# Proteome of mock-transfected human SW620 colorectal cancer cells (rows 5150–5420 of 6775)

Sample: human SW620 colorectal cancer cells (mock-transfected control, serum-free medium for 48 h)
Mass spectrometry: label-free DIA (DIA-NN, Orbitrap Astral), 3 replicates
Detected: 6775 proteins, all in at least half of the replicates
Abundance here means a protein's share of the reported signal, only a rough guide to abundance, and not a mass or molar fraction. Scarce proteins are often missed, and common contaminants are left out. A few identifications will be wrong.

rank	gene	protein_id	amount (ppm)
5150	PLEKHM2	Q8IWE5	11
5151	UBE2S	Q16763	11
5152	CIZ1	Q9ULV3	11
5153	TONSL	Q96HA7	11
5154	KIFAP3	Q92845	11
5155	DHX34	Q14147	11
5156	KAT5	Q92993	11
5157	RAF1	P04049	11
5158	ARK2N	Q96B23	11
5159	NSD2	O96028	11
5160	CHD2	O14647	11
5161	DAB2IP	Q5VWQ8	11
5162	OTUD7B	Q6GQQ9	11
5163	PIK3CB	P42338	11
5164	CXADR	P78310	11
5165	NCK2	O43639	11
5166	TRMT61A	Q96FX7	11
5167	TNFRSF10D	Q9UBN6	11
5168	VMA21	Q3ZAQ7	11
5169	COMMD3	Q9UBI1	11
5170	HERC6	Q8IVU3	11
5171	MYO5A	Q9Y4I1	11
5172	DOCK4	Q8N1I0	11
5173	ARRDC1	Q8N5I2	11
5174	SGF29	Q96ES7	11
5175	ZNF281	Q9Y2X9	11
5176	HINT3	Q9NQE9	11
5177	SEMA3A	Q14563	11
5178	ACTR6	Q9GZN1	11
5179	MTSS2	Q765P7	11
5180	NDUFAF5	Q5TEU4	11
5181	EP400	Q96L91	11
5182	FAM117B	Q6P1L5	11
5183	AGFG2	O95081	11
5184	DDR1	Q08345	11
5185	AADAT	Q8N5Z0	11
5186	PHF12	Q96QT6	11
5187	METTL15	A6NJ78	11
5188	ATG2B	Q96BY7	11
5189	AP3S1	Q92572	11
5190	TNIP1	Q15025	11
5191	SPINT2	O43291	11
5192	MANEA	Q5SRI9	11
5193	ZFP36L1	Q07352	11
5194	LRRIQ3	A6PVS8	11
5195	EIF2AK1	Q9BQI3	11
5196	QPCTL	Q9NXS2	11
5197	FRK	P42685	11
5198	ZFYVE26	Q68DK2	11
5199	SNIP1	Q8TAD8	11
5200	CPNE7	Q9UBL6	11
5201	LYSMD2	Q8IV50	11
5202	CAMKMT	Q7Z624	11
5203	NUP42	O15504	11
5204	RAB29	O14966	11
5205	PIK3CA	P42336	11
5206	SERPINB8	P50452	11
5207	CTH	P32929	11
5208	PPP1R13L	Q8WUF5	11
5209	PGS1	Q32NB8	11
5210	RNF130	Q86XS8	11
5211	CEP250	Q9BV73	11
5212	PICK1	Q9NRD5	11
5213	TRIM14	Q14142	11
5214	NEK1	Q96PY6	11
5215	COL18A1	P39060	11
5216	AMZ2	Q86W34	11
5217	PPP1R12C	Q9BZL4	11
5218	ZBTB7A	O95365	11
5219	LEF1	Q9UJU2	11
5220	SUN2	Q9UH99	11
5221	PUS3	Q9BZE2	11
5222	SLC1A4	P43007	11
5223	HYPK	Q9NX55	11
5224	FBLN1	P23142	11
5225	CIAO3	Q9H6Q4	11
5226	AASS	Q9UDR5	11
5227	ALKBH4	Q9NXW9	11
5228	DYRK1A	Q13627	11
5229	MIS12	Q9H081	11
5230	MGA	Q8IWI9	11
5231	ISG20L2	Q9H9L3	11
5232	CDC7	O00311	11
5233	THAP12	O43422	11
5234	ZFAND6	Q6FIF0	11
5235	TAF5L	O75529	11
5236	PHAF1	Q9BSU1	11
5237	PNISR	Q8TF01	11
5238	SLC12A4	Q9UP95	11
5239	HOXB7	P09629	11
5240	KANSL3	Q9P2N6	11
5241	DCAF11	Q8TEB1	11
5242	ANKH	Q9HCJ1	11
5243	CAMLG	P49069	11
5244	DDX59	Q5T1V6	11
5245	CHTF18	Q8WVB6	11
5246	C2orf69	Q8N8R5	11
5247	ATAD5	Q96QE3	11
5248	IPO13	O94829	11
5249	SLC35B1	P78383	11
5250	PHYKPL	Q8IUZ5	11
5251	SLC35E1	Q96K37	11
5252	MTIF3	Q9H2K0	11
5253	HELZ	P42694	11
5254	GPX2	P18283	11
5255	KLHL42	Q9P2K6	11
5256	MAGI1	Q96QZ7	11
5257	PROSER2	Q86WR7	11
5258	F8A1	P23610	11
5259	FCHO2	Q0JRZ9	11
5260	SHQ1	Q6PI26	11
5261	STAMBP	O95630	11
5262	PEX1	O43933	11
5263	CARD19	Q96LW7	11
5264	STX2	P32856	11
5265	TAF9B	Q9HBM6	11
5266	STK3	Q13188	11
5267	POMGNT2	Q8NAT1	11
5268	ACD	Q96AP0	11
5269	PIP5K1A	Q99755	11
5270	ABHD17C	Q6PCB6	11
5271	GOLM2	Q6P4E1	11
5272	ATAD2	Q6PL18	11
5273	PPP2R5A	Q15172	11
5274	STXBP5	Q5T5C0	11
5275	CCDC186	Q7Z3E2	11
5276	PITPNC1	Q9UKF7	11
5277	LARP6	Q9BRS8	11
5278	GLUL	P15104	11
5279	AEBP2	Q6ZN18	11
5280	WDR59	Q6PJI9	10
5281	SDCBP2	Q9H190	10
5282	PAGR1	Q9BTK6	10
5283	ARID4B	Q4LE39	10
5284	B4GAT1	O43505	10
5285	MMAA	Q8IVH4	10
5286	STEAP2	Q8NFT2	10
5287	MT-ND4	P03905	10
5288	FARS2	O95363	10
5289	SMURF1	Q9HCE7	10
5290	AFTPH	Q6ULP2	10
5291	HSPA13	P48723	10
5292	AKAP10	O43572	10
5293	SLC19A1	P41440	10
5294	BSCL2	Q96G97	10
5295	TNRC6A	Q8NDV7	10
5296	CASC3	O15234	10
5297	STEAP1	Q9UHE8	10
5298	ZNF292	O60281	10
5299	FASTKD1	Q53R41	10
5300	ETV6	P41212	10
5301	MOCOS	Q96EN8	10
5302	TRAPPC8	Q9Y2L5	10
5303	ZDHHC20	Q5W0Z9	10
5304	NBEAL2	Q6ZNJ1	10
5305	BDH2	Q9BUT1	10
5306	EXTL2	Q9UBQ6	10
5307	AMBRA1	Q9C0C7	10
5308	ITPKA	P23677	10
5309	MYO5B	Q9ULV0	10
5310	SNRNP48	Q6IEG0	10
5311	DENND1A	Q8TEH3	10
5312	ATRN	O75882	10
5313	NPRL3	Q12980	10
5314	TRIM2	Q9C040	10
5315	RFWD3	Q6PCD5	10
5316	IKBKB	O14920	10
5317	WASF1	Q92558	10
5318	IRAK4	Q9NWZ3	10
5319	MINDY3	Q9H8M7	10
5320	KDM2B	Q8NHM5	10
5321	TAP1	Q03518	10
5322	AKR1B10	O60218	10
5323	HEATR5B	Q9P2D3	10
5324	CRTC1	Q6UUV9	10
5325	SNX30	Q5VWJ9	10
5326	MT-ND5	P03915	10
5327	SPN	P16150	10
5328	PSMB10	P40306	10
5329	BBX	Q8WY36	10
5330	FNTB	P49356	10
5331	MRTFA	Q969V6	10
5332	GSDME	O60443	10
5333	AAK1	Q2M2I8	10
5334	CCDC85C	A6NKD9	10
5335	BACE2	Q9Y5Z0	10
5336	UNK	Q9C0B0	10
5337	SIK2	Q9H0K1	10
5338	SLC25A46	Q96AG3	10
5339	CAB39L	Q9H9S4	10
5340	POT1	Q9NUX5	10
5341	SLC5A3	P53794	10
5342	MSANTD2	Q6P1R3	10
5343	NTHL1	P78549	10
5344	OFD1	O75665	10
5345	PTPN9	P43378	10
5346	IFIH1	Q9BYX4	10
5347	STX3	Q13277	10
5348	CDC42BPG	Q6DT37	10
5349	ZBTB11	O95625	10
5350	FAM8A1	Q9UBU6	10
5351	VMA22	Q96NT0	10
5352	SRGAP2	O75044	10
5353	ITGA5	P08648	10
5354	RABL2A	Q9UBK7	10
5355	USP34	Q70CQ2	9.9
5356	ARHGEF10L	Q9HCE6	9.9
5357	NF2	P35240	9.9
5358	HOMER1	Q86YM7	9.9
5359	PRR11	Q96HE9	9.9
5360	FADS3	Q9Y5Q0	9.9
5361	ITPKC	Q96DU7	9.9
5362	ENGASE	Q8NFI3	9.9
5363	TRIM13	O60858	9.9
5364	JMY	Q8N9B5	9.9
5365	KANSL1	Q7Z3B3	9.9
5366	MCAM	P43121	9.9
5367	BMP2K	Q9NSY1	9.9
5368	ULBP2	Q9BZM5	9.9
5369	CALCOCO2	Q13137	9.9
5370	CNOT6	Q9ULM6	9.9
5371	NFIX	Q14938	9.9
5372	HOOK2	Q96ED9	9.9
5373	DCAF5	Q96JK2	9.8
5374	BTD	P43251	9.8
5375	NSMCE2	Q96MF7	9.8
5376	MAZ	P56270	9.8
5377	NRDE2	Q9H7Z3	9.8
5378	CEP76	Q8TAP6	9.8
5379	RCOR2	Q8IZ40	9.8
5380	MRM2	Q9UI43	9.8
5381	TMEM63B	Q5T3F8	9.8
5382	CETN3	O15182	9.8
5383	BAK1	Q16611	9.8
5384	HAUS3	Q68CZ6	9.7
5385	ADAT3	Q96EY9	9.7
5386	SLC27A1	Q6PCB7	9.7
5387	PEAK1	Q9H792	9.7
5388	SAMD4B	Q5PRF9	9.7
5389	ABCB8	Q9NUT2	9.7
5390	EXPH5	Q8NEV8	9.7
5391	FBXO21	O94952	9.7
5392	ASPM	Q8IZT6	9.7
5393	SLC22A3	O75751	9.7
5394	LIMK1	P53667	9.7
5395	NEIL3	Q8TAT5	9.7
5396	DVL3	Q92997	9.7
5397	ABCB1	P08183	9.7
5398	TGFB1	P01137	9.7
5399	YAF2	Q8IY57	9.7
5400	DPY19L4	Q7Z388	9.7
5401	TRAPPC14	Q8WVR3	9.7
5402	MYORG	Q6NSJ0	9.6
5403	PLXNB1	O43157	9.6
5404	CA2	P00918	9.6
5405	FAAP100	Q0VG06	9.6
5406	ABCB6	Q9NP58	9.6
5407	TMEM38B	Q9NVV0	9.6
5408	EPN2	O95208	9.6
5409	GGA3	Q9NZ52	9.6
5410	GCAT	O75600	9.6
5411	ARSA	P15289	9.6
5412	YIPF1	Q9Y548	9.6
5413	COX17	Q14061	9.6
5414	PLXNA1	Q9UIW2	9.6
5415	TBP	P20226	9.6
5416	WRAP73	Q9P2S5	9.6
5417	CXXC1	Q9P0U4	9.6
5418	FBXL3	Q9UKT7	9.6
5419	ZNF148	Q9UQR1	9.6
5420	BRCA1	P38398	9.5